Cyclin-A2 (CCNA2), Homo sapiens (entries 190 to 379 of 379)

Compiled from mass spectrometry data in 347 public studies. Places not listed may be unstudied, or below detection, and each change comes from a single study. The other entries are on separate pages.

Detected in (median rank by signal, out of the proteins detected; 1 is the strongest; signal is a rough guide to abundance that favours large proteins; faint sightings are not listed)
• MAST109 cells — no. 5400 of 8700 (1 study)
• NCI-H929 cells — no. 5300 of 8500 (1 study)
• A-498 cells — no. 5000 of 7400 (1 study)
• hESC-derived organoids — no. 4900 of 7200 (1 study)
• bone marrow mesenchymal stem cells — no. 4900 of 7100 (1 study)
• osteoblasts — no. 5000 of 7100 (1 study)
• Mast97 cells — no. 5600 of 8700 (1 study)
• cardiac endothelial cells — no. 5500 of 8400 (1 study)
• prostate cancer cells — no. 6000 of 9600 (1 study)
• lung endothelial cells — no. 5600 of 8500 (1 study)
• aortic endothelial cells — no. 5700 of 8600 (1 study)
• KYSE-270 cells — no. 5700 of 8300 (1 study)
• Merkel cell carcinoma xenograft tumor (Homo sapiens with Mus musculus) — no. 6500 of 11000 (1 study)
• iPSC-derived macrophages — no. 6100 of 9100 (1 study)
• kidney tubular epithelial cells — no. 6300 of 9200 (1 study)

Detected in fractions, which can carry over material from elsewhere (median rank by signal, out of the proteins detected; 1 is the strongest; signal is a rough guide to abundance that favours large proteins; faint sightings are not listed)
• HEK293F cells, nucleus — no. 990 of 5100 (1 study)
• foreskin fibroblasts, cytoplasm — no. 1200 of 5900 (1 study)

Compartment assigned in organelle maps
• nucleus — Flp-In 293 cells, CFBE41o- cells

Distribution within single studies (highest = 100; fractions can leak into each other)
• haematopoietic and lymphoid cancer cell lines 100, bone cancer cell lines 80, autonomic ganglia cancer cell lines 75, breast cancer cell lines 72, down to pleura cancer cell lines 24
• SUM149PT cells 100, CAL-51 cells 79, BT-20 cells 72, MDA-MB-157 cells 63, down to HCC1419 cells 46
• induced pluripotent stem cells 100, embryoid bodies 87, foreskin fibroblasts 19
• embryonic stem cells 100, embryoid bodies 70, foreskin fibroblasts 55
• embryonic stem cells 100, embryoid bodies 48, foreskin fibroblasts 41
• SKM-1 cells 100, PL-21 cells 79, EOL-1 cells 78, THP-1 cells 74, down to KG-1 cells 20
• COR-L24 cells 100, SU.86.86 cells 71, KYSE-270 cells 36, TT cells 19
• HEK293T cells 100, HCT116 cells 75, RPE1 cells 52, U2OS cells 52
• PH5CH hepatocytes 100, Hep3B cells 65, Huh7 cells 64, HuH-6 cells 57, down to SNU-387 cells 13
• K562 cells 100, SK-MEL-2 cells 86, BLM cells 71, LPS141 cells 63, down to MCF7 cells 21
• Panc 10.05 cells 100, PANC-1 cells 35, HPAC cells 34, MIA PaCa-2 cells 27, down to AsPC-1 cells 16
• PH5CH cells 100, PH5CM-LTb1 cells 98, PH5CH-LTm cells 69, Hep3B cells 65, down to SNU-387 cells 13
• fractions of neural stem cells: nucleus 100, whole 57, cytosol 47
• NOMO-1 cells 100, K562 cells 96, MOLM-16 cells 38

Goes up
• thalidomide-degrader-resistant vs parental [human A1847 ovarian cancer cells]: 1.7x (n=4)
• NS1 G184R vs NS1 G184 virus (dsRNA-binding mutant, F103/M106 background) [human A549 cells]: quantified only in dsRBD mutant FM G184R (n=6)
• EBV infection (4 days) vs uninfected [primary B cells isolated from human peripheral blood and cultured]: 20x (n=3)
• EBV infection (7 days) vs uninfected [primary B cells isolated from human peripheral blood and cultured]: 17x (n=3)
• EBV infection (14 days) vs uninfected [primary B cells isolated from human peripheral blood and cultured]: 15x (n=3)
• EBV infection (28 days) vs uninfected [primary B cells isolated from human peripheral blood and cultured]: 10x (n=3)
• cysteine vs untreated [human cultured cells]: 1.8x (n=3)
• Sendai virus (8 h) vs uninfected [human fibroblast cells]: 1.4x (n=2)
• BRG1 knockout after 8 months vs early time point [human HCT116 colorectal cancer cells]: 1.5x (n=2)
• L444P GCase overexpression vs empty vector [human Flp-In T-REx HEK293 cells inducibly expressing V5-FLAG-tagged GCase or empty vector]: 1.4x (n=2)
• COX6B1 knockout vs wild type [human HEK293 cells]: 1.6x (n=3)
• MLN4924 (2 µM, 24 h) vs DMSO [human HEK293T cells]: 1.8x (n=3)
• MG132 vs DMSO in complete medium [human HEK293T cells]: 2.1x (n=4)
• MLN4924 vs DMSO in complete medium [human HEK293T cells]: 2.4x (n=4)
• MG132 vs DMSO in cysteine-free medium [human HEK293T cells]: 1.6x (n=4)
• MLN4924 vs DMSO in cysteine-free medium [human HEK293T cells]: 1.7x (n=4)
• NCGC-6782 (1 µM, 24 h) vs DMSO [human HT-1080 cells]: 2.8x (n=4)
• 6 h (S phase) vs 0 h after release from palbociclib arrest [human hTERT-RPE-1 cells synchronised with palbociclib]: 1.9x (n=2)
• 10 h (G2) vs 0 h after release from palbociclib arrest [human hTERT-RPE-1 cells synchronised with palbociclib]: 2.9x (n=2)
• 15 h (M/early G1) vs 0 h after release from palbociclib arrest [human hTERT-RPE-1 cells synchronised with palbociclib]: 3.5x (n=2)
• 8 uM Bortezomib (4 h) vs untreated, senescent cells [human IMR90 lung fibroblasts]: 1.7x (n=4)
• iPSC 201B7 vs parental dermal fibroblasts [human induced pluripotent stem cells 201B7 vs human dermal fibroblasts HDF1388 in culture]: quantified only in iPSC (n=3)
• passage 0 vs day 17 of differentiation [human induced pluripotent stem cells differentiated into keratinocytes in culture]: 1.8x (n=5)
• G2 phase vs G1 phase [human K562 cells separated by centrifugal elutriation]: 1.8x (n=3)
• squamous cell carcinoma vs adenocarcinoma [early-stage non-small cell lung cancer tumours]: 1.3x (n=32)
• large cell carcinoma vs adenocarcinoma [early-stage non-small cell lung cancer tumours]: 1.4x (n=22)
• large cell neuroendocrine carcinoma vs adenocarcinoma [early-stage non-small cell lung cancer tumours]: 1.8x (n=10)
• long-term estrogen-deprived (LTED) vs parental, both serum-starved and unstimulated [human MCF7 breast cancer cells]: 1.8x (n=3)
• TR-57 (150 nM, 48 h) vs DMSO vehicle [human MDA-MB-231 triple-negative breast cancer cells]: 2.7x (n=11)
• talazoparib (50 nM, 48 h) vs DMSO [human MEL202 uveal melanoma cells with SF3B1 R625G mutation]: 2.3x (n=3)
• talazoparib (50 nM, 48 h) vs DMSO [human MEL202 R625G-DEG (SF3B1 revertant, degron knock-in) uveal melanoma cells]: 1.5x (n=2)
• 500 nM brequinar (24 h) vs DMSO [human PaTu-8902 pancreatic cancer cells]: 1.4x (n=3)
• 5 uM brequinar (24 h) vs DMSO [human PaTu-8902 pancreatic cancer cells]: 1.5x (n=3)
• 500 nM brequinar (7 days) vs DMSO [human PaTu-8902 pancreatic cancer cells]: 1.4x (n=3)
• 5 uM brequinar (7 days) vs DMSO [human PaTu-8902 pancreatic cancer cells]: 1.9x (n=3)
• VZV infection (22 h) vs uninfected [human SK-N-BE2 neuroblastoma cells]: 1.8x (n=4)
• VZV infection (30 h) vs uninfected [human SK-N-BE2 neuroblastoma cells]: 1.6x (n=4)
• 500 nM decitabine vs untreated [human SKOV3-IP1 ovarian cancer cells]: 2x (n=3)
• chemotherapy vs DMSO [human SW620 colorectal adenocarcinoma cells expressing HLA-A*03:01]: 1.7x (n=3)
• 10 µM ALGERNON (72 h) vs untreated [human U251 glioblastoma cells]: 2.6x (n=3)
• temozolomide for 21 days vs untreated [human U251 glioblastoma cells under continuous temozolomide treatment]: 2.7x (n=5)
• olaparib vs DMSO, both ARH3 knockout with 90 min H2O2 [chromatin fraction of human U2OS ARH3 knockout cells]: 1.6x (n=4)

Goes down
• 6 Gy irradiation (48 h) vs untreated, in PBRM1 knockout cells [human 1BR3-hTERT immortalized fibroblasts]: 6.4x (n=2)
• riboflavin-deficient vs 1 µM riboflavin medium, 144 h [human A375 melanoma cells]: quantified only in riboflavin 144 h (n=5)
• gefitinib (48 h) vs untreated, both with control siRNA [human A431 epidermoid carcinoma cells]: 1.5x (n=3)
• doxycycline-induced EWSR1-FLI1 knockdown vs untreated [human CHLA-10 Ewing sarcoma cells with doxycycline-inducible EWSR1-FLI1 shRNA]: 3.1x (n=3)
• cortical organoids (IDMA medium) vs undifferentiated iPSCs [10-week cortical organoids differentiated from human induced pluripotent stem cells vs human induced pluripotent stem cells (UCLiOO017-A-1 line)]: quantified only in iPSC (n=3)
• embryoid body differentiation vs undifferentiated stem cells [embryoid bodies differentiated from human H9 embryonic stem cells vs human H9 embryonic stem cells]: 1.5x (n=3)
• embryoid body differentiation vs undifferentiated stem cells [embryoid bodies differentiated from human HS980 embryonic stem cells vs human HS980 embryonic stem cells]: 2.1x (n=3)
• orthochromatic stage vs polychromatophilic stage [FACS-sorted erythroid cells from in vitro differentiation of human CD34+ hematopoietic stem and progenitor cells]: 3.8x (n=4)
• doxycycline-induced EWSR1-FLI1 knockdown vs untreated [human EW-22 Ewing sarcoma cells with doxycycline-inducible EWSR1-FLI1 shRNA]: 3.2x (n=3)
• gefitinib-resistant HCC827/GR vs parental HCC827 [human HCC827 lung adenocarcinoma cells]: quantified only in HCC827 parental (n=3)
• BI03058451 (1 µM, 24 h) vs DMSO [human HEK293 cells]: 1.6x (n=3)
• cycloheximide (100 µg/ml, 24 h) vs DMSO [human HEK293 cells]: 1.5x (n=3)
• CC-885 (1 µM, 24 h) vs DMSO [human HEK293 cells]: 1.5x (n=3)
• chronic heat stress 39 °C for 4 days vs 37 °C, wild type [human HEK293T cells]: 1.8x (n=3)
• chronic heat stress 39 °C for 4 days vs 37 °C, Hsp90β knockout [human HEK293T cells]: 1.5x (n=3)
• venetoclax-azacitidine resistant subline vs parental [human HL-60 acute myeloid leukemia cells]: 1.9x (n=4)
• narciclasine (24 h) vs DMSO [human HMC3 microglial cells]: 2x (n=3)
• Torin2 (24 h) vs DMSO [human HMC3 microglial cells]: 2.7x (n=3)
• CD44 siRNA knockdown vs control [human Hs578T breast cancer cells]: 2.2x (n=3)
• RSL3 vs vehicle (DMSO) [human HT-1080 fibrosarcoma cells]: 1.5x (n=3)
• PHD2 and GSTP1 double knockout vs control [human HT29 colorectal cancer cells]: 2.6x (n=3)
• 10 mM FAC with copper vs untreated [human Huh7 hepatoma cells]: 1.5x (n=4)
• 10 mM FAC with copper vs 10 mM FAC alone [human Huh7 hepatoma cells]: 1.6x (n=4)
• replicative senescent vs proliferative [NP-40-soluble fraction of human IMR90 lung fibroblasts]: 3.2x (n=4)
• replicative senescent vs proliferative, both ATP-supplemented [NP-40-soluble fraction of human IMR90 lung fibroblasts]: 3.5x (n=4)
• replicative senescent vs proliferative [total lysate of human IMR90 lung fibroblasts]: 4.9x (n=4)
• Inflachromene (5 days) vs untreated [proliferative early-passage human IMR90 lung fibroblasts]: quantified only in untreated (n=3)
• DMAG-17 (3 days) vs untreated [proliferative early-passage human IMR90 lung fibroblasts]: 1.8x (n=3)
• hydrogen peroxide (2 h, lysed 24 h later) vs untreated [proliferative early-passage human IMR90 lung fibroblasts]: 5.5x (n=3)
• replicative senescence vs proliferative cells [human IMR90 lung fibroblasts]: 3.2x (n=4)
• replicative senescence vs proliferative [human IMR90 lung fibroblasts]: 2x (n=4)
• replicative senescence vs proliferative, both treated with 8 uM Bortezomib for 4 h [human IMR90 lung fibroblasts]: 1.7x (n=4)
• Ngn2-induced neurons (18 days) vs hiPSCs [human hiPSC-derived Ngn2-induced neurons vs human hiPSCs]: 26x (n=2)
• day 2 vs day 0 of neuronal differentiation [H9 human embryonic stem cells differentiating into induced neurons by NGN2 induction]: 1.4x (n=2)
• day 4 vs day 0 of neuronal differentiation [H9 human embryonic stem cells differentiating into induced neurons by NGN2 induction]: 2.2x (n=2)
• day 6 vs day 0 of neuronal differentiation [H9 human embryonic stem cells differentiating into induced neurons by NGN2 induction]: 1.6x (n=2)
• day 8 vs day 0 of neuronal differentiation [H9 human embryonic stem cells differentiating into induced neurons by NGN2 induction]: 2x (n=2); this study has 3 more such comparisons
• day 7 of neuronal induction vs undifferentiated iPSCs [human iPSC-derived cells carrying doxycycline-inducible NGN2, cultured feeder-free]: quantified only in iPSC (n=3)
• day 14 of neuronal induction vs undifferentiated iPSCs [human iPSC-derived cells carrying doxycycline-inducible NGN2, cultured feeder-free]: 8.4x (n=3)
• day 60 vs day 5 of maturation, cTnC D65A mutant [human iPSC-derived cardiomyocytes]: 5x (n=3)
• day 17 of differentiation vs day 0 [human induced pluripotent stem cells differentiated into keratinocytes in culture]: 6.2x (n=5)
• day 3 of neuronal differentiation vs undifferentiated iPSCs [human KOLF2.1J iPSCs differentiated into neurons in culture]: 2.4x (n=5)
• day 7 of neuronal differentiation vs undifferentiated iPSCs [human KOLF2.1J iPSCs differentiated into neurons in culture]: quantified only in day 0 (n=5)
• day 10 of neuronal differentiation vs undifferentiated iPSCs [human KOLF2.1J iPSCs differentiated into neurons in culture]: quantified only in day 0 (n=5)
• day 14 of neuronal differentiation vs undifferentiated iPSCs [human KOLF2.1J iPSCs differentiated into neurons in culture]: quantified only in day 0 (n=5); this study has 2 more such comparisons
• day 1 vs day 0 of doxycycline-induced NGN3 differentiation [human NGN3-inducible iPSC-derived neurons (NGN3m line) differentiated in culture]: 2x (n=3)
• day 3 vs day 0 of doxycycline-induced NGN3 differentiation [human NGN3-inducible iPSC-derived neurons (NGN3m line) differentiated in culture]: 2.6x (n=3)
• day 5 vs day 0 of doxycycline-induced NGN3 differentiation [human NGN3-inducible iPSC-derived neurons (NGN3m line) differentiated in culture]: quantified only in Day 0 (n=3)
• day 5 vs day 3 of doxycycline-induced NGN3 differentiation [human NGN3-inducible iPSC-derived neurons (NGN3m line) differentiated in culture]: quantified only in Day 3 (n=3)
• day 4 of differentiation vs day 0 iPSCs [human Ff-I01 iPSCs differentiated into hepatocyte-like cells in 2D culture]: 5.3x (n=2)
• day 7 of differentiation vs day 0 iPSCs [human Ff-I01 iPSCs differentiated into hepatocyte-like cells in 2D culture]: 4.6x (n=3)
• day 9 of differentiation vs day 0 iPSCs [human Ff-I01 iPSCs differentiated into hepatocyte-like cells in 2D culture]: 3.7x (n=3)
• day 11 of differentiation vs day 0 iPSCs [human Ff-I01 iPSCs differentiated into hepatocyte-like cells in 2D culture]: 6.6x (n=3); this study has 3 more such comparisons
• CTL019 CAR-T cells (3 days) vs no CAR-T cells, non-targeting control [human JeKo-1 mantle cell lymphoma cells with CRISPR activation]: 4.1x (n=3)
• 10 nM R1881 vs ethanol vehicle [human LNCaP cells grown in charcoal-stripped serum medium]: quantified only in vehicle (n=3)
• compound T (48 h) vs DMSO [human LNCaP cells]: quantified only in LNCaP DMSO (n=3)
• day 15 of differentiation vs day 0, wild type [human LUHMES cells differentiated towards neurons in culture]: quantified only in WT day 0 (n=3)
• TGF-β1 (10 days) vs untreated [human MCF10A cells]: 1.4x (n=2)
• STARD7 shRNA knockdown vs control shRNA [human MCF7 breast cancer cells]: quantified only in control (n=3)
• CD44 siRNA knockdown vs control [human MDA-MB-231 breast cancer cells]: 1.6x (n=3)
• palbociclib (7 days) vs DMSO, in serum-containing medium [human MDA-MB-231 breast cancer cells]: 2.6x (n=2)
• palbociclib (7 days) vs DMSO, serum-free medium for the last 24 h [human MDA-MB-231 breast cancer cells]: 2.7x (n=3)
• radioresistant vs parental (radiosensitive) [human MDA-MB-231 triple-negative breast cancer cells]: 2.2x (n=3)
• JPH203 vs untreated [human MIA PaCa-2 pancreatic cancer cells]: 1.6x (n=3)
• palbociclib (24 h) vs DMSO [human MM.1S multiple myeloma cells]: 2.9x (n=2)
• YKL-06-102 (24 h) vs DMSO [human MM.1S multiple myeloma cells]: 2.3x (n=2)
• E14 (1 µM, 18 h) vs DMSO [human MM.1S multiple myeloma cells]: 1.6x (n=4)
• ALKAL2 with lorlatinib vs ALKAL2 alone, 24 h [human NB1 neuroblastoma cells]: 1.7x (n=2)
• IFN-γ (48 h) vs no IFN-γ, both with PTP4A1 siRNA [human NCI-H1944 lung adenocarcinoma cells]: 1.8x (n=3)
• doxycycline-induced CDS2 knockout vs DMSO vehicle [human OMM2.5 uveal melanoma cells expressing Cas9 with a doxycycline-inducible CDS2 sgRNA]: 3.4x (n=3)
• RMC-7977 (24 h) vs DMSO [human PANC-1 pancreatic cancer cells]: 2.2x (n=3)
• RMC-7977 (168 h) vs DMSO [human PANC-1 pancreatic cancer cells]: 3x (n=3)
• day 59 duct-like organoids vs day 13 pancreatic progenitors [pancreatic cells differentiated in vitro from human embryonic stem cell line HUES8]: 2x (n=3)
• compound T (48 h) vs DMSO [human PC3 cells]: quantified only in PC3 DMSO (n=3)
• β-boswellic acid (50 µM, 48 h) vs untreated [human PC-3 prostate cancer cells]: quantified only in control (n=3)
• doxycycline-induced EWSR1-FLI1 knockdown vs untreated [human RD-ES Ewing sarcoma cells with doxycycline-inducible EWSR1-FLI1 shRNA]: 1.6x (n=3)
• day 8 vs day 0 of neuronal induction, 2D culture [human ReNcell neural stem cells differentiated into neurons]: 24x (n=2)
• day 18 vs day 0 of neuronal induction, 2D culture [human ReNcell neural stem cells differentiated into neurons]: 6.6x (n=2)
• day 3 vs day 0 of neuronal induction, 3D culture [human ReNcell neural stem cells differentiated into neurons]: 3.1x (n=2)
• day 8 vs day 0 of neuronal induction, 3D culture [human ReNcell neural stem cells differentiated into neurons]: 1.8x (n=2)
• day 18 vs day 0 of neuronal induction, 3D culture [human ReNcell neural stem cells differentiated into neurons]: 2.1x (n=2)
• differentiated vs undifferentiated, wild type [human SH-SY5Y neuroblastoma cells]: 1.6x (n=3)
• differentiation for 10 days vs undifferentiated, wild type [human SH-SY5Y neuroblastoma cells]: quantified only in WT undifferentiated (n=3)
• 4 days vs 0 min of differentiation [human pluripotent stem cells differentiating into cerebral organoids]: 1.4x (n=4)
• 8 days vs 0 min of differentiation [human pluripotent stem cells differentiating into cerebral organoids]: 1.5x (n=4)
• hypoxia vs normoxia, both at pH 6.4 [human SW1222 colorectal cancer cells]: 2.6x (n=3)
• acidic pH 6.4 vs pH 7.4, both in hypoxia [human SW1222 colorectal cancer cells]: 2.4x (n=3)
• SW620 vs SW480 cells [human SW620 colorectal adenocarcinoma cells vs human SW480 colorectal adenocarcinoma cells]: 1.5x (n=3)
• prostratin vs untreated [human U1 promonocytic cells latently infected with HIV-1]: 1.4x (n=3)
• Nutlin-3a (24 h) vs DMSO, in parental cells [human U2OS osteosarcoma cells]: 3.8x (n=10)
• Nutlin-3a (24 h) vs DMSO, in RFX7 knock-out cells [human U2OS osteosarcoma cells]: 6x (n=10)
• 100 mM ethanol for 48 h vs untreated [human VL-17A cells (HepG2 derivative overexpressing alcohol dehydrogenase and CYP2E1)]: 2x (n=5)

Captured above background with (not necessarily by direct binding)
• BirA*-ARGLU1 pull-down vs BirA* alone, both vehicle-treated [BioID streptavidin pull-downs of BirA*-ARGLU1 from human Flp-In T-REx 293 cells vs streptavidin pull-downs of BirA* control from human Flp-In T-REx 293 cells]: quantified only in ARGLU1 vehicle (n=2)
• BirA*-GR pull-down vs BirA* alone, both with dexamethasone [BioID streptavidin pull-downs of BirA*-GR from human Flp-In T-REx 293 cells vs streptavidin pull-downs of BirA* control from human Flp-In T-REx 293 cells]: quantified only in GR Dex (n=2)
• IQGAP3 promoter region 1 DNA pull-down vs control pull-down [biotinylated DNA pull-downs from nuclear extracts of human glioblastoma stem cells]: 6.4x (n=2)
• IQGAP3 promoter region 2 DNA pull-down vs control pull-down [biotinylated DNA pull-downs from nuclear extracts of human glioblastoma stem cells]: 10x (n=2)
• SRBD1-HA pull-down vs parental cells without HA tag [anti-HA pull-downs from formaldehyde-crosslinked human HAP1 cells]: quantified only in SRBD1-HA bait (n=4)
• TurboID-SCAPER pull-down vs untagged cells, both with combretastatin A4 [streptavidin pull-downs of biotinylated proteins from human Flp-In T-REx HEK293 cells]: 8.4x (n=2)
• TurboID-RNF10 (24 h) pull-down vs TurboID-eGFP (6 h induction) pull-down [streptavidin pull-downs of biotinylated proteins from human HEK293 Flp-In cells expressing TurboID-RNF10 vs streptavidin pull-downs of biotinylated proteins from human HEK293 Flp-In cells expressing TurboID-eGFP]: 2.7x (n=3)
• nucleosome pull-down vs empty beads [streptavidin-bead pull-downs from human HEK293T cell lysate]: quantified only in nucleosome (n=3)
• chromatosome (unmodified H1.2) pull-down vs empty beads [streptavidin-bead pull-downs from human HEK293T cell lysate]: quantified only in chromatosome unmodified (n=3)
• full-length BAHCC1-HA pull-down vs empty vector [anti-HA pull-downs from human HEK293T cells]: 2.8x (n=3)
• AKAP2 pull-down vs empty vector pull-down [Strep-Tactin pull-downs from human HEK293T cells]: quantified only in AKAP2 bait (n=3)
• GFP-PRICKLE1 pull-down vs GFP alone [anti-GFP pull-downs from human MDA-MB-231 breast cancer cells stably expressing GFP or GFP-PRICKLE1]: quantified only in GFP-PRICKLE1 (n=2)
• TurboID-Δ40p53α pull-down vs TurboID alone [streptavidin pull-downs from human U2OS Flp-In T-REx cells expressing TurboID fusions, induced with tetracycline for 24 h]: quantified only in Δ40p53α (n=3)

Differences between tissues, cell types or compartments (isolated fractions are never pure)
• fibroblasts vs iPSCs [Homo sapiens]: 5.1x lower (n=3)
• foreskin fibroblasts vs H9 embryonic stem cells [Homo sapiens]: 1.8x lower (n=3)
• foreskin fibroblasts vs HS980 embryonic stem cells [Homo sapiens]: 2.4x lower (n=3)
• nuclear fraction vs cytoplasmic fraction [Homo sapiens HEK293F cells]: 2.6x higher (n=4)
• HepG2 cells vs PH5CH hepatocytes [Homo sapiens]: 2.4x lower (n=3)
• HLE cells vs PH5CH hepatocytes [Homo sapiens]: 2x lower (n=3)
• HT-29 cells vs iPSCs [Homo sapiens]: 1.4x lower (n=3)
• nucleus vs whole cell input [human neural stem cells]: 1.7x higher (n=4)
• nucleus vs cytosol [human neural stem cells]: 2x higher (n=4)
• RKO cells vs iPSCs [Homo sapiens]: 1.4x lower (n=3)

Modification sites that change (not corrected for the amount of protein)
• K95 acetylation (P20248): MS-275 (3 µM, 24 h) vs untreated [human HAP1 cells]: 1.6x lower (n=3)